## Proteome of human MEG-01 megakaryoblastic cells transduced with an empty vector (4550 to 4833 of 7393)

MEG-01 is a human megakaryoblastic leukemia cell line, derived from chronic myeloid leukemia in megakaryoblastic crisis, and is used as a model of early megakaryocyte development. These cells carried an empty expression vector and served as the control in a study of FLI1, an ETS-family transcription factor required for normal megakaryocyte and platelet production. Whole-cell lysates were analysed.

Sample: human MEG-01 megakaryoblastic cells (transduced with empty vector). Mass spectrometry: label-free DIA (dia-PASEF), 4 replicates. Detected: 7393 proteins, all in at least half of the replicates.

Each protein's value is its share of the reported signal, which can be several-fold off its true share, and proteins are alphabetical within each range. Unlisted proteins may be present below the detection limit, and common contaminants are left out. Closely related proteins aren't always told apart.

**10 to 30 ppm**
* Alpha- and gamma-adaptin-binding protein p34 (AAGAB)
* Arf-GAP with coiled-coil, ANK repeat and PH domain-containing protein 2 (ACAP2)
* Acyl-coenzyme A thioesterase 8 (ACOT8)
* Peroxisomal acyl-coenzyme A oxidase 3 (ACOX3)
* Disintegrin and metalloproteinase domain-containing protein 15 (ADAM15)
* Arf-GAP with GTPase, ANK repeat and PH domain-containing protein 1 (AGAP1)
* Arf-GAP with GTPase, ANK repeat and PH domain-containing protein 3 (AGAP3)
* Angiogenic factor with G patch and FHA domains 1 (AGGF1)
* Aldehyde dehydrogenase family 3 member A2 (ALDH3A2)
* GDP-Man:Man(3)GlcNAc(2)-PP-Dol alpha-1,2-mannosyltransferase (ALG11)
* Dol-P-Man:Man(5)GlcNAc(2)-PP-Dol alpha-1,3-mannosyltransferase (ALG3)
* N-acetylglucosamine-6-phosphate deacetylase (AMDHD2)
* Angiomotin-like protein 1 (AMOTL1)
* AMP deaminase 3 (AMPD3)
* Anoctamin-6 (ANO6)
* Anthrax toxin receptor 2 (ANTXR2)
* Apolipoprotein L2 (APOL2)
* Serine/threonine-protein kinase A-Raf (ARAF)
* Brefeldin A-inhibited guanine nucleotide-exchange protein 2 (ARFGEF2)
* Rho GTPase-activating protein 35 (ARHGAP35)
* Rho guanine nucleotide exchange factor 12 (ARHGEF12)
* AT-rich interactive domain-containing protein 2 (ARID2)
* AT-rich interactive domain-containing protein 4B (ARID4B)
* Ankyrin repeat and SOCS box protein 6 (ASB6)
* Calcium-transporting ATPase type 2C member 1 (ATP2C1)
* V-type proton ATPase 116 kDa subunit a 2 (ATP6V0A2)
* Late secretory pathway protein AVL9 homolog (AVL9)
* Bromodomain adjacent to zinc finger domain protein 2A (BAZ2A)
* Branched-chain alpha-ketoacid dehydrogenase kinase (BCKDK)
* BEN domain-containing protein 3 (BEND3)
* BET1 homolog (BET1)
* Biogenesis of lysosome-related organelles complex 1 subunit 1 (BLOC1S1)
* Biogenesis of lysosome-related organelles complex 1 subunit 4 (BLOC1S4)
* Biogenesis of lysosome-related organelles complex 1 subunit 5 (BLOC1S5)
* Polycomb complex protein BMI-1 (BMI1)
* BRCA1-associated protein (BRAP)
* Breast cancer metastasis-suppressor 1 (BRMS1)
* Peregrin (BRPF1)
* UPF0538 protein C2orf76 (C2orf76)
* Coiled-coil and C2 domain-containing protein 1B (CC2D1B)
* Girdin (CCDC88A)
* G2/mitotic-specific cyclin-B2 (CCNB2)
* Cyclin-T1 (CCNT1)
* Copper chaperone for superoxide dismutase (CCS)
* Lymphocyte function-associated antigen 3 (CD58)
* Cyclin-dependent kinase 8 (CDK8/CDK19)
* Chromodomain-helicase-DNA-binding protein 9 (CHD9/CHD7)
* Chromosome transmission fidelity protein 18 homolog (CHTF18)
* Dual specificity protein kinase CLK3 (CLK3)
* Clavesin-2 (CLVS2)
* CCR4-NOT transcription complex subunit 6 (CNOT6)
* Protein canopy homolog 3 (CNPY3)
* Conserved oligomeric Golgi complex subunit 4 (COG4)
* Conserved oligomeric Golgi complex subunit 8 (COG8)
* Procollagen galactosyltransferase 2 (COLGALT2)
* Heme A synthase COX15 (COX15)
* Carbamoyl-phosphate synthase [ammonia], mitochondrial (CPS1)
* DNA-directed RNA polymerase III subunit RPC9 (CRCP)
* Casein kinase I isoform gamma-2 (CSNK1G2/CSNK1G3)
* Cytochrome P450 20A1 (CYP20A1)
* Dachshund homolog 1 (DACH1)
* Death-associated protein kinase 3 (DAPK3)
* Probable ATP-dependent RNA helicase DDX28 (DDX28)
* DENN domain-containing protein 3 (DENND3)
* Decreased expression in renal and prostate cancer protein (DERPC)
* 2-oxoadipate dehydrogenase complex component E1 (DHTKD1)
* DmX-like protein 1 (DMXL1)
* DnaJ homolog subfamily A member 4 (DNAJA4)
* DnaJ homolog subfamily C member 21 (DNAJC21)
* DnaJ homolog subfamily C member 5 (DNAJC5)
* Docking protein 1 (DOK1)
* Diphthine--ammonia ligase (DPH6)
* tRNA-dihydrouridine(20) synthase [NAD(P)+]-like (DUS2)
* Dual specificity tyrosine-phosphorylation-regulated kinase 1A (DYRK1A)
* Eukaryotic translation initiation factor 1 (EIF1)
* Embigin (EMB)
* Mitochondrial enolase superfamily member 1 (ENOSF1)
* ELKS/Rab6-interacting/CAST family member 1 (ERC1)
* Endoplasmic reticulum metallopeptidase 1 (ERMP1)
* Splicing factor ESS-2 homolog (ESS2)
* Exostosin-like 2 (EXTL2)
* Histone-lysine N-methyltransferase EZH2 (EZH2)
* FERM, ARHGEF and pleckstrin domain-containing protein 1 (FARP1)
* Fibronectin type-III domain-containing protein 3A (FNDC3A)
* Folylpolyglutamate synthase, mitochondrial (FPGS)
* Frataxin, mitochondrial (FXN)
* Glycine amidinotransferase, mitochondrial (GATM)
* Intron Large complex component GCFC2 (GCFC2)
* Glutaredoxin-2, mitochondrial (GLRX2)
* Mannose-1-phosphate guanylyltransferase regulatory subunit alpha (GMPPA)
* Guanine nucleotide-binding protein G(I)/G(S)/G(O) subunit gamma-10 (GNG10)
* Dihydroxyacetone phosphate acyltransferase (GNPAT)
* Golgin subfamily B member 1 (GOLGB1)
* G patch domain-containing protein 8 (GPATCH8)
* Golgi pH regulator A (GPR89A/GPR89B)
* Gasdermin-E (GSDME)
* Transcription initiation factor IIA subunit 2 (GTF2A2)
* General transcription factor IIH subunit 5 (GTF2H5)
* GTP-binding protein 8 (GTPBP8)
* HAUS augmin-like complex subunit 6 (HAUS6)
* Hypoxia-inducible factor 1-alpha inhibitor (HIF1AN)
* Protein HIRA (HIRA)
* HIRA-interacting protein 3 (HIRIP3)
* Protein Hook homolog 3 (HOOK3)
* Inhibitor of nuclear factor kappa-B kinase-interacting protein (IKBIP)
* INO80 complex subunit E (INO80E)
* Phosphatidylinositol 3,4,5-trisphosphate 5-phosphatase 1 (INPP5D)
* E3 ubiquitin-protein ligase Itchy homolog (ITCH)
* T-cell immunomodulatory protein (ITFG1)
* Integral membrane protein 2B (ITM2B)
* Influenza virus NS1A-binding protein (IVNS1ABP)
* Katanin p80 WD40 repeat-containing subunit B1 (KATNB1)
* Lysine-specific demethylase 5C (KDM5C)
* Kinesin-like protein KIF15 (KIF15)
* Kinesin-like protein KIF20A (KIF20A)
* Kelch domain-containing protein 4 (KLHDC4)
* Kelch-like protein 9 (KLHL9/KLHL13)
* Phosphatidate phosphatase LPIN2 (LPIN2)
* Leucine-rich repeat flightless-interacting protein 2 (LRRFIP2)
* Protein LSM14 homolog B (LSM14B)
* Protein lyl-1 (LYL1/TAL1)
* Transcription factor MafG (MAFG)
* Mitogen-activated protein kinase kinase kinase kinase 5 (MAP4K5)
* Germinal-center associated nuclear protein (MCM3AP)
* Male-enhanced antigen 1 (MEA1)
* Mediator of RNA polymerase II transcription subunit 22 (MED22)
* Mediator of RNA polymerase II transcription subunit 29 (MED29)
* Major facilitator superfamily domain-containing protein 10 (MFSD10)
* Molybdate-anion transporter (MFSD5)
* MAX gene-associated protein (MGA)
* [F-actin]-monooxygenase MICAL2 (MICAL2)
* Protein MIS12 homolog (MIS12)
* Mis18-binding protein 1 (MIS18BP1)
* Cyanocobalamin reductase / alkylcobalamin dealkylase (MMACHC)
* MOB kinase activator 3A (MOB3A)
* Mitochondrial pyruvate carrier 1 (MPC1)
* Mitochondrial inner membrane protein Mpv17 (MPV17)
* Large ribosomal subunit protein mL42 (MRPL42)
* Metastasis-associated protein MTA3 (MTA3)
* Phosphatidylinositol-3,5-bisphosphate 3-phosphatase MTMR14 (MTMR14)
* Mitochondrial transcription rescue factor 1 (MTRES1)
* Myc proto-oncogene protein (MYC)
* Unconventional myosin-XVIIIa (MYO18A)
* Unconventional myosin-XIX (MYO19)
* NEDD4-binding protein 2-like 1 (N4BP2L1)
* Neurobeachin-like protein 2 (NBEAL2)
* Condensin-2 complex subunit D3 (NCAPD3)
* Condensin-2 complex subunit G2 (NCAPG2)
* Nuclear distribution protein nudE-like 1 (NDEL1/NDE1)
* Protein NDRG2 (NDRG2)
* Adaptin ear-binding coat-associated protein 1 (NECAP1)
* E3 ubiquitin-protein ligase NEDD4 (NEDD4)
* Serine/threonine-protein kinase Nek7 (NEK7)
* Merlin (NF2)
* NFATC2-interacting protein (NFATC2IP)
* NF-kappa-B inhibitor-interacting Ras-like protein 2 (NKIRAS2)
* Neuroplastin (NPTN)
* Histone-lysine N-methyltransferase NSD3 (NSD3)
* Non-structural maintenance of chromosomes element 3 homolog (NSMCE3)
* NTF2-related export protein 1 (NXT1)
* Protein odr-4 homolog (ODR4)
* Optineurin (OPTN)
* Protein OS-9 (OS9)
* Oxysterol-binding protein-related protein 1 (OSBPL1A)
* tRNA N6-adenosine threonylcarbamoyltransferase, mitochondrial (OSGEPL1)
* Oxidation resistance protein 1 (OXR1)
* Protein kinase C and casein kinase substrate in neurons protein 3 (PACSIN3)
* Paladin (PALD1)
* Programmed cell death protein 2 (PDCD2)
* cGMP-inhibited 3',5'-cyclic phosphodiesterase 3A (PDE3A)
* [Pyruvate dehydrogenase (acetyl-transferring)] kinase isozyme 3, mitochondrial (PDK3)
* All trans-polyprenyl-diphosphate synthase PDSS2 (PDSS2)
* Peroxisomal ATPase PEX6 (PEX6)
* GPI-N-acetylgalactosamine transferase PGAP4 (PGAP4)
* CDP-diacylglycerol--glycerol-3-phosphate 3-phosphatidyltransferase, mitochondrial (PGS1)
* PHD finger protein 10 (PHF10)
* Phosphatidylinositol 4-kinase beta (PI4KB)
* E3 SUMO-protein ligase PIAS2 (PIAS2)
* Phosphatidylinositol 4,5-bisphosphate 3-kinase catalytic subunit alpha isoform (PIK3CA)
* Phosphatidylinositol 4,5-bisphosphate 3-kinase catalytic subunit beta isoform (PIK3CB)
* Phosphatidylserine decarboxylase proenzyme, mitochondrial (PISD)
* Putative phospholipase B-like 2 (PLBD2)
* Phospholipid scramblase 1 (PLSCR1)
* Podocalyxin (PODXL)
* DNA polymerase epsilon catalytic subunit A (POLE)
* DNA polymerase subunit gamma-2 (POLG2)
* DNA-directed RNA polymerase II subunit RPB11-a (POLR2J)
* DNA-directed RNA polymerase III subunit RPC8 (POLR3H)
* Liprin-beta-1 (PPFIBP1)
* DNA primase small subunit (PRIM1)
* Protein arginine N-methyltransferase 6 (PRMT6)
* Endothelial protein C receptor (PROCR)
* Phosphoribosyltransferase domain-containing protein 1 (PRTFDC1)
* Protein prune homolog 2 (PRUNE2)
* Phosphatidylglycerophosphatase and protein-tyrosine phosphatase 1 (PTPMT1)
* Ras-related protein Rab-23 (RAB23)
* Ras-related protein Rab-2B (RAB2B)
* Ras-related protein Rab-4B (RAB4B)
* Rab GTPase-binding effector protein 2 (RABEP2)
* Rap guanine nucleotide exchange factor 6 (RAPGEF6)
* Probable arginine--tRNA ligase, mitochondrial (RARS2)
* Ras GTPase-activating protein 1 (RASA1)
* Ras association domain-containing protein 5 (RASSF5)
* Transcription factor RelB (RELB)
* DNA-binding protein REPIN1 (REPIN1)
* RAB7A-interacting MON1-CCZ1 complex subunit 1 (RIMOC1)
* Regulator of MON1-CCZ1 complex (RMC1)
* E3 ubiquitin-protein transferase RMND5A (RMND5A)
* E3 ubiquitin-protein ligase RNF123 (RNF123)
* E3 ubiquitin-protein ligase RNF25 (RNF25)
* E3 ubiquitin-protein ligase RNF5 (RNF5)
* Ribosomal RNA processing protein 36 homolog (RRP36)
* Histone deacetylase complex subunit SAP30 (SAP30)
* Secernin-2 (SCRN2)
* Endophilin-B2 (SH3GLB2)
* Sialic acid-binding Ig-like lectin 6 (SIGLEC6)
* SLAIN motif-containing protein 2 (SLAIN2)
* Sodium-dependent phosphate transporter 1 (SLC20A1)
* Sodium-dependent phosphate transporter 2 (SLC20A2)
* Solute carrier family 25 member 32 (SLC25A32)
* Solute carrier family 35 member F2 (SLC35F2)
* Glucose-6-phosphate exchanger SLC37A4 (SLC37A4)
* Zinc transporter ZIP11 (SLC39A11)
* Sarcolemmal membrane-associated protein (SLMAP)
* Beta-1-syntrophin (SNTB1)
* Son of sevenless homolog 1 (SOS1)
* Maspardin (SPG21)
* SPRY domain-containing protein 7 (SPRYD7)
* Protein SPT2 homolog (SPTY2D1)
* S1 RNA-binding domain-containing protein 1 (SRBD1)
* SLIT-ROBO Rho GTPase-activating protein 2 (SRGAP2)
* Protein SSXT (SS18)
* Syntaxin-10 (STX10)
* Syntaxin-18 (STX18)
* Small VCP/p97-interacting protein (SVIP)
* TGF-beta-activated kinase 1 and MAP3K7-binding protein 2 (TAB2)
* Antigen peptide transporter 2 (TAP2)
* Transmembrane anterior posterior transformation protein 1 homolog (TAPT1)
* TATA-box-binding protein (TBP)
* Transcription elongation factor A protein-like 4 (TCEAL4)
* Transcription factor Dp-1 (TFDP1)
* Threonine synthase-like 1 (THNSL1)
* Transmembrane protein 106B (TMEM106B)
* Transmembrane protein 168 (TMEM168)
* Transmembrane protein 192 (TMEM192)
* Tumor necrosis factor receptor superfamily member 10B (TNFRSF10B)
* Target of Myb1 membrane trafficking protein (TOM1)
* Tonsoku-like protein (TONSL)
* Torsin-4A (TOR4A)
* Tumor necrosis factor receptor type 1-associated DEATH domain protein (TRADD)
* Trafficking protein particle complex subunit 2 (TRAPPC2/TRAPPC2B)
* Trafficking protein particle complex subunit 6B (TRAPPC6B)
* Trafficking protein particle complex subunit 9 (TRAPPC9)
* tRNA (cytosine(38)-C(5))-methyltransferase (TRDMT1)
* TP53-regulated inhibitor of apoptosis 1 (TRIAP1)
* Transcription intermediary factor 1-alpha (TRIM24)
* Activating signal cointegrator 1 (TRIP4)
* Hamartin (TSC1)
* Tetratricopeptide repeat protein 19, mitochondrial (TTC19)
* Tetratricopeptide repeat protein 39C (TTC39C)
* Twinfilin-1 (TWF1)
* UDP-N-acetylhexosamine pyrophosphorylase-like protein 1 (UAP1L1)
* Ubiquitin-associated domain-containing protein 2 (UBAC2)
* Ubiquitin-conjugating enzyme E2 B (UBE2B)
* Ubiquitin carboxyl-terminal hydrolase 12 (USP12)
* Ubiquitin carboxyl-terminal hydrolase 13 (USP13)
* Ubiquitin carboxyl-terminal hydrolase 3 (USP3)
* Vesicle-associated membrane protein 5 (VAMP5)
* Vacuolar protein sorting-associated protein 26C (VPS26C)
* Vacuolar protein sorting-associated protein 37A (VPS37A)
* Putative WAS protein family homolog 3 (WASH3P/WASH2P)
* Integrator complex assembly factor WDR73 (WDR73)
* WD repeat-containing protein WRAP73 (WRAP73)
* YEATS domain-containing protein 4 (YEATS4)
* YTH domain-containing family protein 1 (YTHDF1)
* Protein archease (ZBTB8OS)
* Zinc finger CCCH domain-containing protein 7B (ZC3H7B)
* Zinc finger protein 148 (ZNF148)
* Zinc finger protein 579 (ZNF579)
* Zinc finger protein 592 (ZNF592)
* Zinc finger protein 609 (ZNF609)
* Zinc finger protein 830 (ZNF830)
* Box C/D snoRNA protein 1 (ZNHIT6)
* Outer kinetochore KNL1 complex subunit ZWINT (ZWINT)